# Chromodomain-helicase-DNA-binding protein 4 (Chd4) in Mus musculus (entries 1 to 219 of 439)

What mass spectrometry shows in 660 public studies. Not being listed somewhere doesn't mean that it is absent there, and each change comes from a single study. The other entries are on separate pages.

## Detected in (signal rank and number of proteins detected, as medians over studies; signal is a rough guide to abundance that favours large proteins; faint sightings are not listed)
  intestinal crypt (Paneth cell-enriched); rank 9 of 1000 (1 study)
  intestinal villus; rank 20 of 1000 (1 study)
  embryo head; rank 56 of 7400 (1 study)
  ML-1 cells; rank 73 of 7000 (1 study)
  LLC cells; rank 74 of 5500 (1 study)
  lymph node T cells; rank 91 of 7000 (1 study)
  B16 cells; rank 87 of 5600 (1 study)
  E0771 cells; rank 91 of 6000 (1 study)
  NSC-34 cells; rank 120 of 6300 (1 study)
  KP-1 cells; rank 89 of 3600 (1 study)
  MH22a cells; rank 120 of 6300 (1 study)
  B16-F10 cells; rank 160 of 7400 (1 study)
  intestinal smooth muscle; rank 57 of 960 (1 study)
  spinal cord neural stem cells; rank 140 of 5400 (1 study)
  Th2 cells; rank 170 of 7200 (2 studies, 140 to 200)
  spinal cord stem cell cultures; rank 140 of 4900 (1 study)
  activated CD4+ T cells; rank 140 of 4600 (2 studies, 120 to 170)
  spermatogonia; rank 160 of 5900 (2 studies, 130 to 200)
  N9 microglia; rank 180 of 6300 (1 study)
  cortical neurons (Mus musculus with West Nile virus); rank 160 of 4800 (1 study)
  anterior presomitic mesoderm; rank 210 of 7500 (1 study)
  KPK cells; rank 150 of 3700 (1 study)
  fibroblasts; rank 210 of 6400 (2 studies, 190 to 220)
  blood progenitor cells; rank 240 of 8300 (1 study)
  somites; rank 240 of 7500 (1 study)
  bone marrow pro/pre-B cells; rank 180 of 4200 (1 study)
  alveolar type 2 cells; rank 170 of 3700 (1 study)
  posterior presomitic mesoderm; rank 250 of 7400 (1 study)
  naive CD4+ T cells; rank 190 of 3500 (4 studies, 60 to 410)
  gastruloids; rank 230 of 5000 (1 study)
  MutuDC cells; rank 260 of 6400 (1 study)
  head; rank 260 of 5800 (1 study)
  preMegE bone marrow progenitors; rank 230 of 4200 (1 study)
  muscle satellite cells; rank 180 of 2700 (1 study)
  B cells; rank 280 of 6000 (3 studies, 64 to 310)
  spleen B cells; rank 280 of 5900 (2 studies, 200 to 350)
  forebrain; rank 320 of 7600 (1 study)
  AML cells; rank 280 of 5600 (1 study)
  colon epithelium (Mus musculus with Citrobacter rodentium); rank 300 of 6300 (1 study)
  activated B cells; rank 340 of 7800 (2 studies, 290 to 380)
  Ba/F3 cells; rank 270 of 4900 (3 studies, 210 to 360)
  cortical astrocytes; rank 310 of 6500 (1 study)
  preCFU-E bone marrow progenitors; rank 260 of 4400 (1 study)
  neocortex; rank 290 of 5100 (1 study)
  Hoxb8-FL cells; rank 200 of 2600 (1 study)
  spermatocytes; rank 340 of 7000 (1 study)
  cytotoxic T cells; rank 340 of 6600 (5 studies, 320 to 380)
  tail tendon; rank 200 of 2300 (1 study)
  blood myeloid cells; rank 330 of 6000 (1 study)
  activated splenocytes; rank 310 of 5000 (1 study)
  dendritic cells; rank 100 of 560 (1 study)
  Th17 cells; rank 300 of 4600 (2 studies, 93 to 500)
  embryonic stem cells; rank 360 of 4900 (26 studies, middle half 270 to 690)
  bone marrow monocytes; rank 330 of 4100 (1 study)
  T-cell blasts; rank 340 of 4100 (1 study)
  T cells; rank 370 of 5100 (4 studies, 130 to 640)
  pluripotent stem cells; rank 440 of 7000 (1 study)
  CD4+ T cells; rank 440 of 6600 (8 studies, middle half 330 to 810)
  naive CD8+ T cells; rank 380 of 4700 (2 studies, 220 to 540)
  bone marrow inflammatory monocytes; rank 470 of 6700 (1 study)
  lung tumor; rank 410 of 5000 (2 studies, 130 to 680)
  neural stem cells; rank 360 of 3600 (4 studies, 180 to 630)
  hematopoietic stem cells; rank 240 of 1500 (3 studies, 170 to 350)
  dorsal root ganglion macrophages; rank 260 of 1900 (1 study)
  lineage-negative bone marrow cells; rank 410 of 4000 (1 study)
  cardiac endothelial cells; rank 320 of 2100 (1 study)
  lung fibroblasts; rank 580 of 7100 (1 study)
  Y1 cells; rank 400 of 3400 (1 study)
  thymus; rank 620 of 7900 (2 studies, 580 to 660)
  blood basophils; rank 420 of 3700 (1 study)
  hepatoma cells; rank 680 of 8600 (1 study)
  glomeruli; rank 730 of 9700 (1 study)
  CLU177 cells; rank 480 of 4100 (1 study)
  cortical neurons; rank 540 of 5200 (8 studies, middle half 430 to 1000)
  pancreatic cancer cells; rank 640 of 7100 (1 study)
  LM3 cells; rank 580 of 5800 (1 study)
  bone marrow neutrophils; rank 490 of 4000 (3 studies, 480 to 1100)
  glomerular endothelial cells; rank 490 of 4000 (1 study)
  NIH-3T3 cells; rank 560 of 5300 (6 studies, 310 to 740)
  inhibitory forebrain neurons; rank 480 of 3800 (1 study)
  diaphragm; rank 620 of 6100 (1 study)
  kidney medullary cells; rank 520 of 4200 (1 study)
  intestinal crypts; rank 490 of 3800 (2 studies, 420 to 570)
  primary myoblasts; rank 570 of 5000 (2 studies, 250 to 900)
  hepatocellular carcinoma tumor; rank 270 of 1100 (1 study)
  induced regulatory T cells; rank 500 of 3800 (1 study)
  fetal liver HSPCs; rank 500 of 3800 (1 study)
  CGR8 cells; rank 640 of 6000 (1 study)
  colon (Mus musculus with Citrobacter rodentium); rank 570 of 4700 (1 study)
  pancreatic epithelial cells; rank 610 of 5400 (1 study)
  neural retina; rank 660 of 6200 (2 studies, 530 to 800)
  preosteoclasts; rank 640 of 5600 (1 study)
  liver endothelial cells; rank 550 of 4100 (1 study)
  colon epithelial cells; rank 600 of 4700 (5 studies, 160 to 950)
  CD8+ T cells; rank 720 of 6500 (15 studies, middle half 320 to 830)
  dentate gyrus granule cell layer; rank 540 of 3700 (1 study)
  intestinal organoids; rank 600 of 4600 (3 studies, 380 to 970)
  natural killer cells; rank 610 of 4600 (2 studies, 290 to 940)
  neural progenitor cells; rank 440 of 2400 (3 studies, 170 to 730)
  retinal progenitor cells; rank 640 of 4700 (1 study)
  gastric epithelial cells; rank 640 of 4400 (1 study)
  monocytic MDSCs; rank 430 of 1900 (1 study)
  lung adenocarcinoma cells; rank 750 of 5500 (1 study)
  Hoxb8 progenitor cells; rank 700 of 4800 (1 study)
  mesangial cells; rank 600 of 3500 (1 study)
  iKras PDAC cells; rank 740 of 5100 (1 study)
  distal colon; rank 800 of 6000 (1 study)
  proximal colon; rank 800 of 5900 (1 study)
  BMA3.1A7 cells; rank 770 of 5500 (1 study)
  cardiac outflow tract; rank 830 of 6200 (1 study)
  EpH4 cells; rank 450 of 1800 (1 study)
  hematopoietic progenitor cells; rank 860 of 6600 (1 study)
  J774A.1 cells; rank 820 of 5900 (1 study)
  bEnd.3 cells; rank 780 of 5300 (2 studies, 520 to 1000)
  spinal cord macrophages; rank 980 of 8400 (1 study)
  lung neutrophils; rank 680 of 4000 (2 studies, 610 to 750)
  liver sinusoidal endothelial cells; rank 880 of 6500 (1 study)
  mast cells; rank 880 of 6600 (1 study)
  splenic CD4+ T cells; rank 460 of 1700 (1 study)
  BV-2 cells; rank 880 of 6000 (5 studies, 720 to 1800)
  marginal zone B cells; rank 790 of 4900 (1 study)
  IMG microglial cells; rank 1000 of 7700 (2 studies, 880 to 1100)
  thalamus; rank 1100 of 8800 (1 study)
  splenic marginal zone B cells; rank 800 of 4900 (1 study)
  skin fibroblasts; rank 840 of 5400 (1 study)
  retina; rank 640 of 3100 (15 studies, middle half 330 to 1000)
  cortical thymic epithelial cells; rank 630 of 2900 (1 study)
  spleen; rank 940 of 6600 (11 studies, middle half 580 to 1100)
  back skin; rank 700 of 3600 (1 study)
  neuroblastoma tumor; rank 1100 of 8200 (2 studies, 870 to 1300)
  microglia; rank 890 of 5600 (10 studies, middle half 670 to 1300)
  peritoneal mast cells; rank 820 of 4700 (1 study)
  RAW264.7 cells; rank 830 of 4900 (5 studies, 510 to 1200)
  peritoneal exudate cells; rank 830 of 4700 (1 study)
  NCU10K cells; rank 720 of 3600 (1 study)
  cortical cultures (Mus musculus with Human alphaherpesvirus 1); rank 770 of 4100 (1 study)
  mIMCD-3 cells; rank 880 of 5100 (2 studies, 380 to 1400)
  MPC3 cells; rank 630 of 2500 (1 study)
  leukemia stem cells; rank 970 of 6100 (2 studies, 930 to 1000)
  embryonic fibroblasts; rank 880 of 4800 (26 studies, middle half 740 to 1300)
  lung tumor-derived cells; rank 540 of 1800 (1 study)
  MEF cells; rank 910 of 5100 (1 study)
  osteoclasts; rank 750 of 3400 (1 study)
  intestinal epithelial cells; rank 1100 of 7300 (1 study)
  cecal submucosal edema; rank 600 of 2100 (1 study)
  forepaw; rank 780 of 3500 (1 study)
  podocytes; rank 980 of 5500 (2 studies, 680 to 1300)
  AML12 cells; rank 850 of 4100 (3 studies, 660 to 1700)
  forebrain excitatory neurons; rank 920 of 4700 (1 study)
  pre-B cells; rank 740 of 3000 (2 studies, 340 to 1100)
  muscle stem cells; rank 1000 of 5900 (2 studies)
  embryonic cerebral cortex; rank 1100 of 6200 (2 studies, 980 to 1200)
  cortical cultures; rank 720 of 2700 (2 studies, 500 to 940)
  immortalized macrophages; rank 820 of 3400 (2 studies, 630 to 1000)
  ovary; rank 1200 of 6900 (2 studies, 500 to 1800)
  cortical projection neurons; rank 540 of 1400 (1 study)
  tenocytes; rank 1100 of 6200 (1 study)
  immortalized bone marrow-derived macrophages; rank 960 of 4400 (5 studies, 520 to 1500)
  Neuro-2a cells; rank 1000 of 5200 (4 studies, 510 to 1300)
  RIL-175 cells; rank 630 of 1900 (1 study)
  LSK hematopoietic stem and progenitor cells; rank 570 of 1500 (1 study)
  abscess interface (Mus musculus with Staphylococcus aureus); rank 690 of 2200 (1 study)
  skin; rank 1100 of 5400 (2 studies, 1000 to 1200)
  alveolar macrophages; rank 940 of 4000 (1 study)
  cancer-associated fibroblasts; rank 1100 of 5500 (1 study)
  ileum; rank 940 of 3800 (2 studies, 800 to 1100)
  Pfa1 cells; rank 960 of 4100 (1 study)
  RAW264.7 cells (Mus musculus with Streptococcus suis); rank 840 of 2800 (1 study)
  activated T cells; rank 770 of 2300 (1 study)
  pericytes; rank 1100 of 5000 (1 study)
  kidney cortex; rank 690 of 1800 (1 study)
  embryo; rank 1200 of 5400 (2 studies, 290 to 2100)
  γδT17 cells; rank 1300 of 6100 (1 study)
  Hoxb8-derived neutrophils; rank 1000 of 3900 (1 study)
  Hepa 1-6 cells; rank 1500 of 7800 (1 study)
  cecum; rank 1100 of 4200 (1 study)
  MIN6 cells; rank 1300 of 5600 (2 studies, 590 to 1900)
  mini-oocytes; rank 1300 of 6000 (1 study)
  hepatocytes; rank 1400 of 6600 (3 studies, 690 to 1800)
  blastocyst; rank 1100 of 4300 (4 studies, 650 to 1700)
  kidney abscess (Mus musculus with Staphylococcus aureus); rank 780 of 2100 (1 study)
  intestine; rank 1400 of 6000 (4 studies, 1000 to 1800)
  C2C12 cells; rank 1400 of 6100 (2 studies, 1300 to 1400)
  synovial fluid cells; rank 980 of 3100 (1 study)
  testis; rank 1300 of 5500 (8 studies, middle half 1100 to 2100)
  lens; rank 980 of 3100 (2 studies, 890 to 1100)
  pancreatic cancer organoids; rank 1300 of 5100 (1 study)
  lung; rank 1400 of 5700 (18 studies, middle half 790 to 1700)
  bone marrow-derived macrophages; rank 1300 of 5100 (11 studies, middle half 400 to 1500)
  round spermatids; rank 1400 of 6100 (2 studies, 610 to 2300)
  bone marrow; rank 1200 of 4400 (4 studies, 430 to 1400)
  small cell lung cancer cells; rank 1400 of 5700 (1 study)
  cortical GFP-negative cells; rank 1200 of 3900 (2 studies, 1100 to 1300)
  Pfa1 embryonic fibroblasts; rank 850 of 1900 (1 study)
  kidney glomerulus; rank 1900 of 8800 (1 study)
  granulosa cells; rank 1100 of 3200 (1 study)
  sublingual gland; rank 1300 of 3900 (1 study)
  cerebellum; rank 1300 of 3600 (11 studies, middle half 800 to 1800)
  paw skin; rank 1800 of 6900 (2 studies, 1300 to 2200)
  cerebral microvessels; rank 1000 of 2300 (1 study)
  forearm bone; rank 1700 of 6400 (1 study)
  colon crypt stem cells; rank 860 of 1600 (1 study)
  nucleus pulposus; rank 1400 of 4300 (1 study)
  midbrain; rank 1500 of 5100 (1 study)
  glomerulus; rank 1400 of 4200 (5 studies, 630 to 1800)
  oocytes; rank 1500 of 4700 (2 studies, 820 to 2200)
  reprogrammed hepatocytes; rank 1300 of 3800 (1 study)
  submandibular gland; rank 1400 of 3900 (1 study)
  thoracic aorta; rank 2000 of 7900 (1 study)
  3T3-L1 adipocytes; rank 1200 of 3000 (1 study)
  heart left ventricle; rank 1500 of 4600 (4 studies, 1100 to 2600)
  dorsal root ganglion; rank 1800 of 6600 (2 studies, 460 to 3100)
  colon absorptive progenitor cells; rank 900 of 1600 (1 study)
  jejunum; rank 1500 of 4500 (4 studies, 560 to 2300)
  mammary tumor cells; rank 1200 of 2800 (2 studies, 1100 to 1200)
  macrophages; rank 1700 of 5500 (2 studies, 1500 to 1900)
  colon; rank 1300 of 3400 (11 studies, middle half 1100 to 1600)
  heart; rank 1600 of 4800 (15 studies, middle half 1100 to 2200)
  Paneth cells; rank 1600 of 4600 (1 study)